X-ray repair cross-complementing protein 5 (Xrcc5) in Mus musculus

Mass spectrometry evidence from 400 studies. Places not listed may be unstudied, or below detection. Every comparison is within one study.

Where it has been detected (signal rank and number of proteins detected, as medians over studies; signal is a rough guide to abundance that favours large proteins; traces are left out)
- B16 cells | rank 490 of 5600 (1 study)
- mini-oocytes | rank 580 of 6000 (1 study)
- pluripotent stem cells | rank 630 of 7000 (1 study)
- activated CD4+ T cells | rank 570 of 4600 (2 studies, 500 to 630)
- spermatogonia | rank 680 of 5900 (2 studies, 610 to 750)
- gastruloids | rank 690 of 5000 (1 study)
- NSC-34 cells | rank 790 of 6300 (1 study)
- orthotopic ovarian tumor | rank 310 of 930 (1 study)
- marginal zone B cells | rank 700 of 4900 (1 study)
- splenic marginal zone B cells | rank 710 of 4900 (1 study)
- activated splenocytes | rank 740 of 5000 (1 study)
- activated B cells | rank 940 of 7800 (2 studies, 860 to 1000)
- Th2 cells | rank 1000 of 7200 (2 studies, 980 to 1000)
- CD4+ T cells | rank 970 of 6600 (8 studies, middle half 910 to 1200)
- T cells | rank 970 of 6100 (3 studies, 840 to 1600)
- lymph node T cells | rank 1000 of 7000 (1 study)
- late 1-cell embryo | rank 910 of 5200 (2 studies, 820 to 1000)
- embryonic stem cells | rank 910 of 5000 (25 studies, middle half 800 to 1100)
- embryo head | rank 1100 of 7400 (1 study)
- iKras PDAC cells | rank 930 of 5100 (1 study)
- embryo | rank 960 of 5400 (2 studies, 730 to 1200)
- B16-F10 cells | rank 1100 of 7400 (1 study)
- spermatocytes | rank 1100 of 7000 (1 study)
- MII oocytes | rank 970 of 5200 (3 studies, 930 to 1300)
- C2C12 cells | rank 1100 of 6100 (2 studies, 1000 to 1100)
- naive CD8+ T cells | rank 930 of 4700 (2 studies, 840 to 1000)
- CGR8 cells | rank 1100 of 6000 (1 study)
- oocytes | rank 850 of 3600 (4 studies, 280 to 980)
- round spermatids | rank 1200 of 6100 (2 studies)
- inhibitory forebrain neurons | rank 940 of 3800 (1 study)
- retinal progenitor cells | rank 1100 of 4700 (1 study)
- spleen T cells | rank 920 of 3300 (1 study)
- NCU10K cells | rank 960 of 3600 (1 study)
- LLC cells | rank 1200 of 5500 (1 study)
- somites | rank 1400 of 7500 (1 study)
- spleen B cells | rank 1300 of 5900 (2 studies, 1200 to 1300)
- posterior presomitic mesoderm | rank 1400 of 7400 (1 study)
- preCFU-E bone marrow progenitors | rank 1100 of 4400 (1 study)
- podocytes | rank 1400 of 7400 (1 study)
- anterior presomitic mesoderm | rank 1400 of 7500 (1 study)
- N9 microglia | rank 1300 of 6300 (1 study)
- MIN6 cells | rank 1300 of 5600 (2 studies, 990 to 1500)
- full-grown oocytes | rank 960 of 3200 (2 studies, 640 to 1300)
- neuroblastoma tumor | rank 1600 of 8200 (2 studies, 1500 to 1700)
- late 2-cell embryo | rank 1300 of 5200 (2 studies, 1200 to 1300)
- head | rank 1300 of 5800 (1 study)
- CD8+ T cells | rank 1400 of 6600 (13 studies, middle half 1100 to 1500)
- gastric epithelial cells | rank 1200 of 4400 (1 study)
- CT26 cells | rank 820 of 2100 (1 study)
- thymus | rank 1600 of 7800 (3 studies, 1400 to 1800)
- pancreatic epithelial cells | rank 1400 of 5400 (1 study)
- preMegE bone marrow progenitors | rank 1200 of 4200 (1 study)
- B cells | rank 1400 of 6000 (3 studies, 920 to 1600)
- hematopoietic stem cells | rank 1300 of 5100 (2 studies, 1000 to 1600)
- pancreas | rank 1600 of 7000 (3 studies, 1400 to 2400)
- primary myoblasts | rank 1500 of 6000 (1 study)
- ovary | rank 1600 of 6900 (2 studies, 1500 to 1700)
- LM3 cells | rank 1500 of 5800 (1 study)
- cancer-associated fibroblasts | rank 1400 of 5500 (1 study)
- pancreatic islets | rank 1600 of 7200 (4 studies, 570 to 2100)
- cytotoxic T cells | rank 1600 of 6600 (5 studies, 1300 to 2500)
- naive CD4+ T cells | rank 1200 of 3500 (4 studies, 670 to 1400)
- spinal cord neural stem cells | rank 1500 of 5400 (1 study)
- neocortex | rank 1500 of 5100 (1 study)
- lung adenocarcinoma cells | rank 1600 of 5500 (1 study)
- large intestine | rank 1800 of 7300 (1 study)
- cortical thymic epithelial cells | rank 1200 of 2900 (1 study)
- AML12 cells | rank 1400 of 4100 (3 studies, 1100 to 1900)
- mIMCD-3 cells | rank 1600 of 5100 (2 studies, 1300 to 1800)
- nucleus pulposus | rank 1400 of 4300 (1 study)
- spleen | rank 1800 of 6600 (11 studies, middle half 1500 to 1900)
- astrocytes | rank 1800 of 6800 (2 studies, 1300 to 2300)
- pancreatic cancer cells | rank 1900 of 7100 (1 study)
- natural killer cells | rank 1500 of 4600 (2 studies, 1400 to 1700)
- tenocytes | rank 1800 of 6200 (1 study)
- neural stem cells | rank 1500 of 4000 (3 studies, 1400 to 2300)
- skin fibroblasts | rank 1800 of 5400 (1 study)
- cortical astrocytes | rank 1900 of 6500 (1 study)
- C2C12 myoblasts | rank 1000 of 1700 (1 study)
- testis | rank 2000 of 6600 (6 studies, 1500 to 2500)
- forebrain | rank 2100 of 7600 (1 study)
- muscle stem cells | rank 1900 of 5900 (2 studies, 1400 to 2300)
- kidney medullary cells | rank 1600 of 4200 (1 study)
- alveolar macrophages | rank 1600 of 4000 (1 study)
- MEF cells | rank 1800 of 5100 (1 study)
- aorta | rank 1700 of 4800 (1 study)
- CLU177 cells | rank 1600 of 4100 (1 study)
- blastocyst | rank 1700 of 4400 (3 studies, 1700 to 1800)
- fibroblasts | rank 2000 of 6400 (2 studies, 1900 to 2200)
- T-cell blasts | rank 1600 of 4100 (1 study)
- alveolar type 2 cells | rank 1600 of 3700 (1 study)
- Pfa1 cells | rank 1700 of 4100 (1 study)
- stomach | rank 2300 of 7700 (3 studies, 2100 to 2400)
- cortical neurons (Mus musculus with West Nile virus) | rank 1900 of 4800 (1 study)
- MH22a cells | rank 2100 of 6300 (1 study)
- reprogrammed hepatocytes | rank 1700 of 3800 (1 study)
- jejunum | rank 2200 of 6700 (2 studies, 1800 to 2600)
- pre-B cells | rank 1500 of 3000 (2 studies, 1400 to 1600)
- colon epithelial cells | rank 2300 of 7300 (2 studies, 2100 to 2500)
- intestinal organoids | rank 2000 of 5300 (2 studies, 1800 to 2200)
- NIH-3T3 cells | rank 1900 of 4900 (7 studies, 670 to 2400)
- embryonic fibroblasts | rank 2200 of 6400 (20 studies, middle half 1900 to 2600)
- bone marrow pro/pre-B cells | rank 1800 of 4200 (1 study)
- paw skin | rank 2300 of 6900 (2 studies, 2100 to 2600)
- pericytes | rank 2000 of 5000 (1 study)
- retina | rank 2200 of 5800 (7 studies, 970 to 3000)
- Ba/F3 cells | rank 2000 of 4900 (3 studies, 2000 to 2900)
- primary hepatocytes | rank 2000 of 4900 (2 studies, 1700 to 2400)
- Neuro-2a cells | rank 2400 of 6900 (3 studies, 1400 to 2700)
- lung tumor | rank 2100 of 5000 (2 studies, 2000 to 2100)
- morula | rank 1900 of 4300 (2 studies, 1600 to 2200)
- glomeruli | rank 2900 of 9700 (1 study)
- visceral adipose tissue | rank 2300 of 6400 (2 studies, 2300 to 2400)
- microglia | rank 2300 of 6300 (7 studies, 1500 to 4000)
- bone marrow | rank 2600 of 7600 (2 studies, 2100 to 3000)
- subcutaneous adipose tissue | rank 2300 of 6200 (2 studies, 2100 to 2500)
- 1-cell embryo | rank 1500 of 2500 (1 study)
- mast cells | rank 2400 of 6600 (1 study)
- KPK cells | rank 1800 of 3700 (1 study)
- neural retina | rank 2400 of 6200 (2 studies, 1700 to 3100)
- lung fibroblasts | rank 2600 of 7100 (1 study)
- distal colon | rank 2400 of 6000 (1 study)
- cortical GFP-negative cells | rank 2100 of 4700 (1 study)
- colon (Mus musculus with Citrobacter rodentium) | rank 2100 of 4700 (1 study)
- IMG microglial cells | rank 2700 of 7700 (2 studies, 2500 to 2900)
- forebrain excitatory neurons | rank 2100 of 4700 (1 study)
- colon | rank 2700 of 7500 (5 studies, 1700 to 4200)
- peritoneal mast cells | rank 2200 of 4700 (1 study)
- small cell lung cancer cells | rank 2400 of 5700 (1 study)
- kidney tubules | rank 2500 of 6100 (2 studies, 2300 to 2700)
- C2C12 myotubes | rank 2400 of 5400 (2 studies, 1900 to 2900)
- kidney | rank 2500 of 5800 (18 studies, middle half 2300 to 3000)
- calvarial osteoblasts | rank 2300 of 4800 (1 study)
- 2-cell embryo | rank 1600 of 2200 (1 study)
- mammary tumor cells | rank 1700 of 2800 (2 studies, 1500 to 1900)
- peritoneal exudate cells | rank 2300 of 4700 (1 study)
- embryonic cerebral cortex | rank 2600 of 6200 (2 studies, 2400 to 2800)
- lung | rank 3000 of 7900 (7 studies, 1900 to 5400)
- quadriceps muscle | rank 2300 of 4700 (2 studies, 1900 to 2700)
- small intestine | rank 2600 of 6000 (2 studies, 2500 to 2700)
- cortical cultures (Mus musculus with Human alphaherpesvirus 1) | rank 2200 of 4100 (1 study)
- Y1 cells | rank 2000 of 3400 (1 study)
- cortical cultures | rank 2200 of 4200 (1 study)
- Th17 cells | rank 1900 of 3100 (1 study)
- liver | rank 2500 of 5400 (60 studies, middle half 2100 to 2800)
- liver-recruited macrophages | rank 2400 of 4600 (1 study)
- proximal colon | rank 2700 of 5900 (1 study)
- blood progenitor cells | rank 3200 of 8300 (1 study)
- Hepa 1-6 cells | rank 2800 of 6100 (2 studies, 2700 to 2800)
- fetal liver HSPCs | rank 2200 of 3800 (1 study)
- Paneth cells | rank 2400 of 4600 (1 study)
- gonadal adipose tissue | rank 2900 of 6400 (1 study)
- cardiac outflow tract | rank 3000 of 6200 (1 study)
- intestinal epithelial cells | rank 3200 of 7300 (1 study)
- skeletal muscle | rank 3100 of 6500 (3 studies, 2200 to 3700)
- spinal cord stem cell cultures | rank 2700 of 4900 (1 study)
- immortalized bone marrow-derived macrophages | rank 2800 of 5400 (2 studies, 2700 to 2900)
- thoracic aorta | rank 3400 of 7900 (1 study)
- forepaw | rank 2200 of 3500 (1 study)
- KP-1 cells | rank 2300 of 3600 (1 study)
- diaphragm | rank 3000 of 6100 (1 study)
- Paneth cells (Mus musculus with Salmonella enterica) | rank 2600 of 4600 (1 study)
- midbrain | rank 2800 of 5100 (1 study)
- heart left ventricle | rank 2800 of 5100 (1 study)
- bEnd.3 cells | rank 3000 of 5600 (1 study)
- BV-2 cells | rank 3200 of 6100 (4 studies, 1200 to 4100)
- sciatic nerve | rank 3400 of 6700 (4 studies, 1800 to 4800)
- femur | rank 3200 of 6200 (1 study)
- submandibular gland | rank 2600 of 3900 (1 study)
- forearm bone | rank 3300 of 6400 (1 study)
- ileum | rank 3200 of 6100 (1 study)
- glomerulus | rank 2700 of 4200 (3 studies, 2100 to 2700)
- heart | rank 3100 of 5400 (6 studies, 2800 to 3800)
- RAW264.7 cells | rank 3100 of 5300 (3 studies, 2700 to 3800)
- cortical neurons | rank 3300 of 6200 (4 studies, 1800 to 5900)
- sublingual gland | rank 2600 of 3900 (1 study)
- intestine | rank 3800 of 7800 (2 studies, 3200 to 4400)
- pelvis | rank 3500 of 6100 (1 study)
- soleus muscle | rank 3200 of 5000 (3 studies, 2300 to 3200)
- dorsal root ganglion | rank 4200 of 8800 (2 studies, 4100 to 4400)
- brown adipose tissue | rank 4000 of 7900 (1 study)
- brain endothelial cells | rank 3900 of 7200 (1 study)
- striatum | rank 3800 of 7000 (2 studies, 2800 to 4900)
- J774A.1 cells | rank 3500 of 5900 (1 study)
- hippocampal neurons | rank 4000 of 7300 (2 studies, 3900 to 4000)
- pancreatic cancer organoids | rank 3300 of 5100 (1 study)
- subcutaneous white adipose tissue | rank 4000 of 7100 (2 studies, 3700 to 4300)
- hepatocytes | rank 4000 of 6600 (3 studies, 1800 to 4500)
- hepatoma cells | rank 4600 of 8600 (1 study)
- primary neurons | rank 4700 of 9200 (1 study)
- γδT17 cells | rank 3900 of 6100 (1 study)
- cerebellum | rank 4000 of 6500 (4 studies, 2500 to 4600)
- brain | rank 4600 of 7800 (7 studies, 4300 to 6800)
- blood myeloid cells | rank 4100 of 6000 (1 study)
- colon epithelium (Mus musculus with Citrobacter rodentium) | rank 4400 of 6300 (1 study)
- kidney glomerulus | rank 5500 of 8800 (1 study)
- hippocampus | rank 5400 of 8000 (2 studies, 5100 to 5600)
- thalamus | rank 5700 of 8800 (1 study)

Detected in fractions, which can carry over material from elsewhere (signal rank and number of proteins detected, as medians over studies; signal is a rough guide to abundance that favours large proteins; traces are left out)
- early differentiated embryonic stem cells, chromatin | rank 520 of 4200 (1 study)
- epiblast stem cells, chromatin | rank 530 of 4000 (1 study)
- embryonic stem cells, chromatin | rank 550 of 3900 (4 studies, 480 to 830)
- C2C12 cells, cytoplasm | rank 870 of 6900 (1 study)
- embryonic stem cells, mitotic chromosomes | rank 590 of 3100 (1 study)
- embryonic stem cells, cytosol | rank 620 of 3300 (1 study)
- liver, extracellular vesicles | rank 400 of 1400 (1 study)
- embryonic stem cells, nucleus | rank 750 of 4200 (1 study)
- bone marrow neutrophils, neutrophil extracellular traps (Mus musculus with SFTS virus) | rank 840 of 4200 (1 study)
- embryonic stem cells, nuclear extract | rank 830 of 3200 (2 studies, 690 to 960)
- pancreas, soluble fraction | rank 960 of 4000 (1 study)
- mesothelial cells, cytosol | rank 1100 of 4200 (1 study)
- cerebral cortex, cytosol | rank 1600 of 8200 (1 study)
- stem cells, chromatin | rank 1200 of 4300 (1 study)
- pluripotent stem cells, chromatin | rank 1400 of 5600 (1 study)
- hippocampus, cytosol | rank 1700 of 7800 (1 study)

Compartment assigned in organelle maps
- cytoplasm (UniProt gives nucleus and nucleolus) | liver

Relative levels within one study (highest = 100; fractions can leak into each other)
- spleen 100, thymus 69
- late 1-cell embryo 100, MII oocytes 91, late 2-cell embryo 69, 4-cell embryo 64, down to blastocyst 48
- microglia 100, BV-2 cells 61, cultured microglia 6
- liver 100, kidney 89, brain 43
- large intestine 100, spleen 92, stomach 84, liver 79, down to heart 30
- paw skin 100, sciatic nerve 52, dorsal root ganglion 34, dorsal spinal cord 13
- fractions of neural stem cells: cytosol 100, whole 54, nucleus 32
- fractions of 4T1 cells: small extracellular vesicles 100, blebbisomes 29, 2800 g pellet 29, large extracellular vesicles 21

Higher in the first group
- Compound 27 Elovl1 inhibitor (5 days) vs vehicle — cytoplasmic fraction of bone marrow cells from INR leukemic mice co-cultured with bone marrow endothelial cells — 2.1-fold (n=3)
- day 3 vs day 0 of reprogramming, wild-type — mouse embryonic fibroblasts and early iPSC colonies during reprogramming with Yamanaka factors — 1.7-fold (n=3)
- day 3 vs day 0 of reprogramming, CYLD-deficient — mouse embryonic fibroblasts and early iPSC colonies during reprogramming with Yamanaka factors — 1.6-fold (n=3)
- Rbm20 R636Q knock-in vs wild type — NP-40 soluble fraction of left ventricles of 14-17 week old mice — 1.4-fold (n=6)
- liver-specific Lonp1 knockout vs wild type — liver of mice — 1.5-fold (n=3)
- bleomycin (21 days) vs PBS, in wild type — lung of adult C57BL/6J mice — 1.3-fold (n=3)
- 24 h 2D culture of primary hepatocytes vs whole liver — primary hepatocytes isolated from liver of adult male C57BL/6NTac mice and 2D-cultured vs liver of adult male C57BL/6NTac mice — 5.4-fold (n=8)
- Mov10l1 conditional knockout vs littermate control — testes of adult mice — 1.6-fold (n=5)

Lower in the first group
- blastocyst vs full-grown oocyte — blastocysts from C57BL/6J female x PWK/PhJ male mice, cultured in vitro from 8-cell embryos vs full-grown oocytes of C57BL/6J female mice — 1.8-fold (n=2)
- wild-type C. rodentium-attached cells (6 dpi) vs uninfected — EpCAM+ colonic epithelial cells sorted from distal colon of C57BL/6 mice — 1.7-fold (n=3)
- CRM12 C. rodentium-attached cells (6 dpi) vs uninfected — EpCAM+ colonic epithelial cells sorted from distal colon of C57BL/6 mice — 1.7-fold (n=3)
- CYLD-deficient vs wild-type, day 3 of reprogramming — mouse embryonic fibroblasts and early iPSC colonies during reprogramming with Yamanaka factors — 1.6-fold (n=3)
- CYLD-deficient vs wild-type, day 4 of reprogramming — mouse embryonic fibroblasts and early iPSC colonies during reprogramming with Yamanaka factors — 1.8-fold (n=3)
- 72 h vs 0 h — mouse embryonic stem cell-derived gastruloids — 1.6-fold (n=3)
- 96 h vs 0 h — mouse embryonic stem cell-derived gastruloids — 1.6-fold (n=3)
- 120 h vs 0 h — mouse embryonic stem cell-derived gastruloids — 1.5-fold (n=3)
- Kdm5b knockout pool vs wild type, both untreated — immortalized adult-derived mouse microglial (IMG) cells — 1.5-fold (n=3)
- Pam3CSK4 priming then transfected Kdo2-lipid A vs untreated — immortalized bone-marrow-derived macrophages from mice — 1.9-fold (n=3)
- differentiated enterocyte-like state (Wnt inhibition with IWP-2) vs crypt-like state (Wnt stimulation with CHIR99021) — mini-gut organoids grown from mouse Lgr5+ intestinal stem cells in Matrigel — 1.6-fold (n=3)
- differentiated (Wnt inhibition, IWP-2) vs crypt-like (Wnt stimulation, CHIR99021) — mini-gut organoids grown in Matrigel from mouse Lgr5+ intestinal stem cells — 1.6-fold (n=3)
- osmotic stress (sucrose 450 mosm/L, 24 h) vs control medium, both mock transfected — mouse embryonic fibroblast (MEF) cells — 2-fold (n=5)
- osmotic stress (sucrose 450 mosm/L, 24 h) vs control medium, both Bpgm knockdown — mouse embryonic fibroblast (MEF) cells — 1.7-fold (n=5)
- valinomycin vs vehicle — mouse NIH-3T3 fibroblasts — 2.2-fold (n=3)
- postnatal day 5 vs day 2 — oocytes isolated from mouse ovaries — 1.9-fold (n=6)
- beta-cell Vps41 knockout vs floxed control — pancreatic islets of female mice — 1.9-fold (n=3)
- cold (5 °C) vs thermoneutral (30 °C), 3 weeks — subcutaneous white adipose tissue of male C57BL/6J mice — 1.6-fold (n=5)

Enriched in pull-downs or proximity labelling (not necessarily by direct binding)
- Mta2-GFP pull-down vs untagged control pull-down, both after Mbd3 deletion — anti-GFP pull-downs from nuclear extracts of mouse E14 embryonic stem cells — quantified only in Mta2 bait Mbd3 deleted (n=3, technical repeats)
- APEX2-CCNF biotinylation with biotin-phenol vs without biotin-phenol — streptavidin pull-downs from mouse N2a cells stably expressing myc-APEX2-CCNF — quantified only in with biotin-phenol (n=3)
- double-stranded ISD vs single-stranded ISD DNA — nucleic acid affinity pull-downs from lysates of mouse RAW 264.7 macrophages — 2.4-fold (n=4)
- R4 peptide pull-down vs N4 control peptide pull-down — pull-downs with biotinylated peptides from sciatic nerve axoplasm of mice — quantified only in R4 peptide (n=3)

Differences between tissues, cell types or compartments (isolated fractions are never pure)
- kidney vs brain — Mus musculus — 2-fold higher (n=2)
- liver vs brain — Mus musculus — 2.3-fold higher (n=2)
- nucleus vs whole cell input — mouse neural stem cells — 1.7-fold lower (n=4)
- nucleus vs cytosol — mouse neural stem cells — 3.2-fold lower (n=4)
- outer nuclear layer vs photoreceptor segments, in control mice — Mus musculus — 9.2-fold higher (n=6)
- exosomes vs parental cell lysate — Mus musculus T-cell blasts — 2-fold higher (n=3)
- exosomes vs parental cell lysate — Mus musculus T-cell blasts — 10-fold lower (n=3)
- thymus vs spleen — Mus musculus — 1.6-fold lower (n=3)

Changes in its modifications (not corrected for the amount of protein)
- S528 phosphorylation (P27641): TrkC D240A;D242A knock-in vs wild type — cortex of 4-6 week-old mice — 1.4-fold higher (n=4)
- S578 phosphorylation (P27641): JAK2 V617F vs wild-type JAK2, both untreated — mouse Ba/F3 pro-B cells expressing JAK2 — 2.2-fold higher (n=4)